**psi1 – Protein psi1 in Schizosaccharomyces pombe [Q09912]**

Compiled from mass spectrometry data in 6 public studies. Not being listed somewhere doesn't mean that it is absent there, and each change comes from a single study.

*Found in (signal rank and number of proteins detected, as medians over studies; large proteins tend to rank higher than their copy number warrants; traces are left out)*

* cultured cells; rank 740 of 1800 (4 studies, 480 to 1000)

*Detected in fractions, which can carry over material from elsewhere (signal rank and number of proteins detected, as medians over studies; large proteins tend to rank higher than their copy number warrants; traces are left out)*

* cultured cells, culture medium; rank 580 of 2800 (1 study)

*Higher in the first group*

* phosphate-free medium for 4 h vs before starvation, in Schizosaccharomyces pombe whole-cell lysates: 1.6x
* phosphate-free medium for 8 h vs before starvation, in Schizosaccharomyces pombe whole-cell lysates: 1.7x
* phosphate-free medium for 12 h vs before starvation, in Schizosaccharomyces pombe whole-cell lysates: 1.6x
* phosphate-free medium for 24 h vs before starvation, in Schizosaccharomyces pombe whole-cell lysates: 1.5x